Protein content of whole-cell lysate from Akkermansia muciniphila strain AK39 (1 to 294 of 2061)

Akkermansia muciniphila is a mucin-degrading gut bacterium that is being developed as a next-generation probiotic, and its strains fall into several genetically distinct clades. Cells of strain AK39 were grown in culture, pelleted, washed and broken open in a French pressure cell to give a whole-cell lysate. Proteins were separated by gel, digested and measured by label-free mass spectrometry, with identification against a single A. muciniphila reference genome.

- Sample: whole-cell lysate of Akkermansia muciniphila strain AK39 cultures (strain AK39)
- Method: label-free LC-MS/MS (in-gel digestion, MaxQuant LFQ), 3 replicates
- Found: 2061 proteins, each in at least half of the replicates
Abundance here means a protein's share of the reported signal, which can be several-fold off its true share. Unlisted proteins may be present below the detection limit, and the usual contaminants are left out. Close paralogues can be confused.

1. rpmB Large ribosomal subunit protein bL28 — 3.8%
2. WP_022398307.1 HU family DNA-binding protein — 2.6%
3. WP_022397736.1 hypothetical protein — 2.5%
4. WP_022396512.1 hypothetical protein — 2%
5. WP_022396002.1 50S ribosomal protein L13 — 2%
6. WP_022396874.1 30S ribosomal protein S8 — 1.8%
7. WP_022396231.1 type I glyceraldehyde-3-phosphate dehydrogenase — 1.7%
8. WP_022396951.1 50S ribosomal protein L7/L12 — 1.6%
9. WP_022397485.1 hypothetical protein — 1.5%
10. WP_022396950.1 50S ribosomal protein L10 — 1.4%
11. WP_022398299.1 hypothetical protein — 1.1%
12. WP_102722326.1 O-acetylhomoserine aminocarboxypropyltransferase/cysteine synthase — 1%
13. WP_102721103.1 50S ribosomal protein L6 — 1%
14. tuf Elongation factor Tu — 0.96%
15. WP_022397269.1 50S ribosomal protein L17 — 0.94%
16. WP_022398118.1 50S ribosomal protein L9 — 0.91%
17. rplO Large ribosomal subunit protein uL15 — 0.89%
18. WP_022396508.1 30S ribosomal protein S13 — 0.85%
19. rplC Large ribosomal subunit protein uL3 — 0.76%
20. WP_022197881.1 50S ribosomal protein L11 — 0.76%
21. WP_022396120.1 acetolactate synthase small subunit — 0.75%
22. WP_022396303.1 glycine zipper 2TM domain-containing protein — 0.74%
23. WP_102722574.1 50S ribosomal protein L25 — 0.7%
24. WP_102722299.1 hypothetical protein — 0.69%
25. WP_102721200.1 sel1 repeat family protein — 0.68%
26. rpsL Small ribosomal subunit protein uS12 — 0.64%
27. WP_022397794.1 50S ribosomal protein L22 — 0.64%
28. rplB Large ribosomal subunit protein uL2 — 0.64%
29. WP_102722434.1 chaperonin GroEL — 0.63%
30. WP_022396563.1 30S ribosomal protein S15 — 0.61%
31. rplN Large ribosomal subunit protein uL14 — 0.59%
32. WP_022397875.1 ribosome-associated translation inhibitor RaiA — 0.59%
33. WP_102734592.1 glucosamine-6-phosphate deaminase — 0.55%
34. WP_102722924.1 methylmalonyl-CoA epimerase — 0.55%
35. WP_022396629.1 nucleoside-diphosphate kinase — 0.53%
36. WP_022396602.1 50S ribosomal protein L20 — 0.52%
37. WP_102721700.1 30S ribosomal protein S2 — 0.52%
38. WP_012419973.1 50S ribosomal protein L5 — 0.52%
39. rplS Large ribosomal subunit protein bL19 — 0.5%
40. WP_022396217.1 type B 50S ribosomal protein L31 — 0.49%
41. rpsD Small ribosomal subunit protein uS4 — 0.48%
42. WP_022396460.1 50S ribosomal protein L27 — 0.47%
43. rpsJ Small ribosomal subunit protein uS10 — 0.47%
44. WP_022396876.1 50S ribosomal protein L18 — 0.47%
45. WP_022396949.1 50S ribosomal protein L1 — 0.47%
46. WP_022397795.1 30S ribosomal protein S3 — 0.46%
47. WP_022396893.1 acyl carrier protein — 0.45%
48. WP_022397596.1 MotA/TolQ/ExbB proton channel family protein — 0.44%
49. WP_012419363.1 elongation factor G — 0.44%
50. WP_022396873.1 50S ribosomal protein L5 — 0.43%
51. WP_022396241.1 co-chaperone GroES — 0.43%
52. WP_022396048.1 cysteine synthase A — 0.42%
53. WP_102721913.1 polyribonucleotide nucleotidyltransferase — 0.41%
54. WP_022396138.1 30S ribosomal protein S6 — 0.41%
55. WP_022396872.1 50S ribosomal protein L24 — 0.41%
56. WP_240454344.1 preprotein translocase subunit YajC — 0.39%
57. WP_022398184.1 ATP phosphoribosyltransferase — 0.39%
58. WP_180971744.1 biotin attachment protein — 0.37%
59. WP_022396003.1 30S ribosomal protein S9 — 0.37%
60. WP_102722327.1 thiamine phosphate synthase — 0.36%
61. WP_102734323.1 phosphoenolpyruvate carboxykinase (GTP) — 0.36%
62. WP_012419521.1 DeoR/GlpR family DNA-binding transcription regulator — 0.35%
63. WP_022396477.1 DeoR/GlpR family DNA-binding transcription regulator — 0.35%
64. WP_012420931.1 GGGtGRT protein — 0.35%
65. WP_012419977.1 30S ribosomal protein S5 — 0.34%
66. WP_012419360.1 50S ribosomal protein L4 — 0.34%
67. WP_102720980.1 histidine--tRNA ligase — 0.33%
68. WP_180970951.1 tryptophan synthase subunit alpha — 0.31%
69. rpsG Small ribosomal subunit protein uS7 — 0.31%
70. WP_012420891.1 single-stranded DNA-binding protein — 0.31%
71. WP_022396311.1 translation elongation factor Ts — 0.31%
72. WP_102722298.1 pyruvate, phosphate dikinase — 0.29%
73. WP_180971775.1 autotransporter outer membrane beta-barrel domain-containing protein — 0.29%
74. WP_012419338.1 integration host factor subunit beta — 0.29%
75. WP_022397268.1 ACP S-malonyltransferase — 0.28%
76. WP_102722360.1 hydroxyethylthiazole kinase — 0.28%
77. WP_022398351.1 MotA/TolQ/ExbB proton channel family protein — 0.27%
78. WP_102721257.1 ketol-acid reductoisomerase — 0.27%
79. WP_022396980.1 30S ribosomal protein S18 — 0.27%
80. WP_022397903.1 peptidylprolyl isomerase — 0.27%
81. WP_022396481.1 hypothetical protein — 0.27%
82. WP_012420592.1 50S ribosomal protein L35 — 0.27%
83. WP_012419351.1 30S ribosomal protein S17 — 0.27%
84. WP_102721580.1 branched-chain-amino-acid transaminase — 0.26%
85. frr Ribosome-recycling factor — 0.26%
86. rpsP Small ribosomal subunit protein bS16 — 0.25%
87. WP_012419922.1 elongation factor P — 0.25%
88. WP_022198459.1 30S ribosomal protein S4 — 0.25%
89. WP_012420087.1 transcription termination/antitermination protein NusG — 0.24%
90. WP_146018195.1 hypothetical protein — 0.23%
91. WP_102721400.1 aminoglycoside phosphotransferase family protein — 0.22%
92. WP_094140598.1 pyruvate:ferredoxin (flavodoxin) oxidoreductase — 0.22%
93. WP_102732276.1 molecular chaperone DnaK — 0.22%
94. WP_102721994.1 class II aldolase/adducin family protein — 0.22%
95. WP_022397579.1 phosphoribosylaminoimidazolesuccinocarboxamide synthase — 0.21%
96. WP_022397786.1 elongation factor G — 0.21%
97. WP_022397646.1 ROK family protein — 0.2%
98. WP_022396315.1 3-deoxy-8-phosphooctulonate synthase — 0.2%
99. WP_162852042.1 RidA family protein — 0.2%
100. WP_102733143.1 hypothetical protein — 0.2%
101. WP_012420541.1 DNA-directed RNA polymerase subunit alpha — 0.2%
102. WP_102721399.1 nucleotidyltransferase — 0.19%
103. WP_022397613.1 triose-phosphate isomerase — 0.19%
104. WP_102722300.1 glucose-6-phosphate isomerase — 0.19%
105. WP_102721686.1 pyruvate:ferredoxin (flavodoxin) oxidoreductase — 0.19%
106. WP_012419174.1 AIR carboxylase family protein — 0.19%
107. WP_022396707.1 30S ribosomal protein S20 — 0.18%
108. rplP Large ribosomal subunit protein uL16 — 0.18%
109. WP_022397790.1 50S ribosomal protein L23 — 0.18%
110. WP_102712389.1 30S ribosomal protein S1 — 0.18%
111. WP_180971107.1 TatD family hydrolase — 0.18%
112. mdh Malate dehydrogenase — 0.18%
113. WP_022396903.1 RNA-binding protein — 0.18%
114. rplY Large ribosomal subunit protein bL25 — 0.17%
115. WP_146017874.1 hypothetical protein — 0.17%
116. WP_102711335.1 alpha-glucan family phosphorylase — 0.17%
117. WP_022198369.1 OsmC family protein — 0.17%
118. WP_022396328.1 thioredoxin — 0.16%
119. WP_102722317.1 phenylalanine--tRNA ligase subunit beta — 0.16%
120. WP_180971782.1 TlpA family protein disulfide reductase — 0.16%
121. WP_022396025.1 thioredoxin-disulfide reductase — 0.16%
122. WP_022396878.1 50S ribosomal protein L15 — 0.16%
123. WP_240454381.1 DNA-directed RNA polymerase subunit beta — 0.15%
124. WP_012419091.1 NAD-dependent epimerase/dehydratase family protein — 0.15%
125. WP_102721282.1 phosphoenolpyruvate carboxykinase (GTP) — 0.14%
126. WP_102721138.1 succinate dehydrogenase/fumarate reductase iron-sulfur subunit — 0.14%
127. WP_022397607.1 30S ribosomal protein S14 — 0.14%
128. WP_022398267.1 YbjN domain-containing protein — 0.14%
129. WP_022397861.1 ADP-forming succinate--CoA ligase subunit beta — 0.14%
130. WP_022397797.1 50S ribosomal protein L29 — 0.13%
131. WP_022397019.1 GatB/YqeY domain-containing protein — 0.13%
132. WP_102722303.1 methylmalonyl-CoA mutase — 0.13%
133. WP_012420082.1 DNA-directed RNA polymerase subunit beta — 0.13%
134. rpsS Small ribosomal subunit protein uS19 — 0.13%
135. WP_102721768.1 succinate--CoA ligase subunit alpha — 0.13%
136. WP_102721101.1 bifunctional metallophosphatase/5-nucleotidase — 0.13%
137. WP_022397114.1 glucosamine-6-phosphate deaminase — 0.13%
138. WP_022397789.1 50S ribosomal protein L4 — 0.13%
139. pgk Phosphoglycerate kinase — 0.13%
140. WP_022397595.1 biopolymer transporter ExbD — 0.13%
141. WP_102721558.1 alanine--glyoxylate aminotransferase family protein — 0.12%
142. WP_022396552.1 type II secretion system GspH family protein — 0.12%
143. WP_146017860.1 hypothetical protein — 0.12%
144. WP_146018184.1 hypothetical protein — 0.12%
145. WP_102722304.1 methylmalonyl-CoA mutase subunit beta — 0.12%
146. WP_022396700.1 enoyl-ACP reductase — 0.12%
147. WP_102722318.1 phenylalanine--tRNA ligase subunit alpha — 0.12%
148. WP_161994234.1 TonB-dependent receptor — 0.11%
149. WP_146016571.1 30S ribosomal protein S11 — 0.11%
150. WP_102722538.1 pyridoxal phosphate-dependent aminotransferase — 0.11%
151. WP_012419293.1 alpha-glucan family phosphorylase — 0.11%
152. WP_022396036.1 FKBP-type peptidyl-prolyl cis-trans isomerase — 0.11%
153. WP_102733284.1 hypothetical protein — 0.11%
154. WP_099421501.1 ribose 5-phosphate isomerase B — 0.11%
155. WP_012419773.1 class II fructose-bisphosphate aldolase — 0.11%
156. WP_102722534.1 YlbF family regulator — 0.11%
157. WP_022397096.1 preprotein translocase subunit SecA — 0.11%
158. WP_102721117.1 N-acetylglucosamine-6-phosphate deacetylase — 0.1%
159. WP_240454389.1 DEAD/DEAH box helicase — 0.1%
160. WP_102722696.1 hypothetical protein — 0.1%
161. WP_012420508.1 ribose-phosphate pyrophosphokinase — 0.1%
162. WP_128153838.1 pilus assembly protein PilM — 0.1%
163. WP_022397247.1 indole-3-glycerol-phosphate synthase — 0.1%
164. WP_022396542.1 OmpH family outer membrane protein — 0.099%
165. WP_012420775.1 hypothetical protein — 0.097%
166. WP_022396750.1 porin family protein — 0.097%
167. WP_249741870.1 tryptophan synthase subunit beta — 0.097%
168. WP_012419593.1 rod shape-determining protein — 0.096%
169. WP_102722376.1 malate dehydrogenase — 0.096%
170. WP_022397718.1 recombinase RecA — 0.096%
171. WP_022396766.1 ferritin — 0.096%
172. WP_022398168.1 STAS domain-containing protein — 0.094%
173. WP_102721186.1 trigger factor — 0.094%
174. WP_102721008.1 beta-ketoacyl-ACP synthase II — 0.093%
175. WP_102734658.1 efflux transporter outer membrane subunit — 0.091%
176. WP_022396944.1 ATP-dependent Clp protease proteolytic subunit — 0.091%
177. WP_102722854.1 tetratricopeptide repeat protein — 0.09%
178. WP_167525135.1 tetratricopeptide repeat protein — 0.09%
179. WP_102722867.1 acetyl-CoA hydrolase/transferase family protein — 0.089%
180. WP_102721901.1 GDP-mannose 4,6-dehydratase — 0.089%
181. WP_102721730.1 hypothetical protein — 0.089%
182. WP_022397248.1 anthranilate phosphoribosyltransferase — 0.088%
183. WP_022398298.1 GGGtGRT protein — 0.088%
184. WP_102722578.1 DOMON-like domain-containing protein — 0.087%
185. WP_022397467.1 AIR carboxylase family protein — 0.085%
186. WP_180971139.1 class A beta-lactamase — 0.085%
187. WP_102722863.1 argininosuccinate synthase — 0.085%
188. WP_022398288.1 bifunctional UDP-3-O-[3-hydroxymyristoyl] N-acetylglucosamine deacetylase/3-hydroxyacyl-ACP dehydratase — 0.084%
189. WP_022396524.1 6,7-dimethyl-8-ribityllumazine synthase — 0.084%
190. WP_022396510.1 30S ribosomal protein S4 — 0.084%
191. WP_046437118.1 prepilin-type N-terminal cleavage/methylation domain-containing protein — 0.084%
192. WP_022397704.1 protein MraZ — 0.084%
193. WP_102722257.1 efflux RND transporter periplasmic adaptor subunit — 0.083%
194. WP_102734392.1 transcription termination factor NusA — 0.083%
195. WP_022397614.1 prepilin-type N-terminal cleavage/methylation domain-containing protein — 0.083%
196. WP_102721232.1 dihydroxy-acid dehydratase — 0.082%
197. WP_012420246.1 bifunctional phosphoribosylaminoimidazolecarboxamide formyltransferase/IMP cyclohydrolase — 0.082%
198. WP_012420648.1 NAD(P)H-dependent oxidoreductase subunit E — 0.082%
199. WP_102722737.1 aldo/keto reductase — 0.082%
200. WP_180970952.1 anthranilate synthase component I family protein — 0.082%
201. WP_102720981.1 aspartate--tRNA ligase — 0.08%
202. WP_022197693.1 MotA/TolQ/ExbB proton channel family protein — 0.08%
203. WP_102721223.1 pilus assembly protein PilM — 0.079%
204. WP_022396881.1 nucleoside monophosphate kinase — 0.079%
205. WP_102721851.1 NUDIX domain-containing protein — 0.079%
206. WP_102722314.1 tryptophanase — 0.079%
207. WP_022396157.1 nucleotide exchange factor GrpE — 0.078%
208. WP_146017947.1 hypothetical protein — 0.078%
209. WP_102721066.1 ParB/RepB/Spo0J family partition protein — 0.078%
210. WP_022396296.1 peroxiredoxin — 0.076%
211. WP_102722487.1 serine--tRNA ligase — 0.076%
212. WP_022198432.1 OmpH family outer membrane protein — 0.076%
213. WP_022398258.1 dihydrodipicolinate synthase family protein — 0.076%
214. WP_102722324.1 molecular chaperone HtpG — 0.076%
215. WP_022396531.1 30S ribosomal protein S21 — 0.075%
216. WP_022197802.1 IMP dehydrogenase — 0.075%
217. WP_128153903.1 hypothetical protein — 0.074%
218. WP_031930484.1 3-deoxy-7-phosphoheptulonate synthase — 0.074%
219. WP_022197437.1 3-oxoacyl-[acyl-carrier-protein] reductase — 0.074%
220. WP_102733270.1 pseudouridine synthase — 0.074%
221. WP_102722906.1 4-hydroxy-tetrahydrodipicolinate reductase — 0.073%
222. WP_046435767.1 type II secretion system F family protein — 0.072%
223. WP_102722828.1 riboflavin synthase — 0.071%
224. WP_205597368.1 Fe-S cluster assembly ATPase SufC — 0.071%
225. WP_180971079.1 TonB-dependent receptor — 0.071%
226. WP_012420765.1 translation initiation factor IF-3 — 0.071%
227. rpmG Large ribosomal subunit protein bL33 — 0.071%
228. WP_012420140.1 hypothetical protein — 0.071%
229. WP_102721878.1 hypothetical protein — 0.07%
230. WP_022396021.1 polyprenyl synthetase family protein — 0.07%
231. WP_012419661.1 LPS assembly lipoprotein LptE — 0.07%
232. WP_022396205.1 NAD(P)H-dependent oxidoreductase — 0.07%
233. WP_046435424.1 peroxiredoxin — 0.069%
234. WP_102722585.1 hypothetical protein — 0.069%
235. WP_022395960.1 KH domain-containing protein — 0.069%
236. WP_022397808.1 hypothetical protein — 0.067%
237. WP_102722551.1 protein translocase subunit SecD — 0.067%
238. WP_102722831.1 NAD(P)H-dependent oxidoreductase subunit E — 0.067%
239. WP_022396083.1 hypothetical protein — 0.066%
240. WP_012420530.1 hypothetical protein — 0.066%
241. WP_102721589.1 glutamine-hydrolyzing GMP synthase — 0.065%
242. pyrR Bifunctional protein PyrR — 0.065%
243. WP_128153439.1 hypothetical protein — 0.065%
244. WP_022397588.1 Rne/Rng family ribonuclease — 0.065%
245. WP_022398190.1 hypothetical protein — 0.063%
246. WP_102721049.1 phospho-sugar mutase — 0.063%
247. WP_102722339.1 efflux RND transporter permease subunit — 0.063%
248. WP_102722248.1 NADP-specific glutamate dehydrogenase — 0.063%
249. WP_046436027.1 glycine C-acetyltransferase — 0.063%
250. WP_146018252.1 NAD(P)-binding domain-containing protein — 0.063%
251. WP_022397582.1 phosphoribosylformylglycinamidine synthase subunit PurQ — 0.062%
252. WP_102721514.1 histidinol-phosphate transaminase — 0.062%
253. WP_012420309.1 thioredoxin-disulfide reductase — 0.062%
254. WP_022197872.1 acyl-CoA carboxylase subunit beta — 0.061%
255. WP_022396459.1 transcriptional repressor — 0.061%
256. WP_102722256.1 efflux transporter outer membrane subunit — 0.06%
257. WP_102734643.1 molecular chaperone HtpG — 0.06%
258. WP_022397536.1 CTP synthase — 0.06%
259. WP_022397971.1 efflux RND transporter periplasmic adaptor subunit — 0.06%
260. WP_102721145.1 3-oxoacyl-[acyl-carrier-protein] reductase — 0.06%
261. WP_102721852.1 hypothetical protein — 0.06%
262. WP_012420517.1 serine hydrolase — 0.06%
263. WP_102721167.1 Hsp33 family molecular chaperone HslO — 0.059%
264. WP_146018153.1 hypothetical protein — 0.059%
265. WP_102721260.1 hypothetical protein — 0.059%
266. WP_102722430.1 hypothetical protein — 0.059%
267. WP_022397339.1 orotate phosphoribosyltransferase — 0.058%
268. WP_102722687.1 YdjY domain-containing protein — 0.058%
269. WP_180970953.1 prepilin-type N-terminal cleavage/methylation domain-containing protein — 0.058%
270. WP_102722426.1 phosphoglycerate kinase — 0.057%
271. WP_022396022.1 aspartate-semialdehyde dehydrogenase — 0.057%
272. WP_102722294.1 adenosylcobalamin-dependent ribonucleoside-diphosphate reductase — 0.057%
273. WP_046435883.1 superoxide dismutase — 0.057%
274. WP_102722158.1 tetratricopeptide repeat protein — 0.057%
275. WP_012420571.1 tryptophan synthase subunit beta — 0.057%
276. WP_102721363.1 2-C-methyl-D-erythritol 4-phosphate cytidylyltransferase — 0.057%
277. WP_102736636.1 hypothetical protein — 0.056%
278. WP_022397636.1 diaminopimelate dehydrogenase — 0.056%
279. WP_240454305.1 biosynthetic-type acetolactate synthase large subunit — 0.056%
280. WP_022396583.1 hypothetical protein — 0.056%
281. WP_022397298.1 rubrerythrin — 0.056%
282. WP_102722616.1 ribose-phosphate pyrophosphokinase — 0.056%
283. WP_012419304.1 metal-dependent transcriptional regulator — 0.056%
284. WP_012420356.1 polymer-forming cytoskeletal protein — 0.056%
285. WP_146018106.1 hypothetical protein — 0.056%
286. WP_102721588.1 IMP dehydrogenase — 0.055%
287. WP_012419915.1 M42 family metallopeptidase — 0.055%
288. WP_146017847.1 hypothetical protein — 0.055%
289. WP_022396833.1 large-conductance mechanosensitive channel protein MscL — 0.055%
290. WP_046436699.1 Fe-S cluster assembly ATPase SufC — 0.055%
291. WP_102722544.1 peptidyl-prolyl cis-trans isomerase — 0.055%
292. WP_205575880.1 hypothetical protein — 0.055%
293. WP_102722480.1 malate dehydrogenase — 0.054%
294. WP_205597360.1 beta-galactosidase — 0.054%

Ribosomal proteins dominate the top of the list, together with the HU DNA-binding protein, glyceraldehyde-3-phosphate dehydrogenase, elongation factor Tu and the GroEL/GroES chaperonin, which is the usual abundant core of a growing bacterium. Several uncharacterised hypothetical proteins also rank among the most abundant.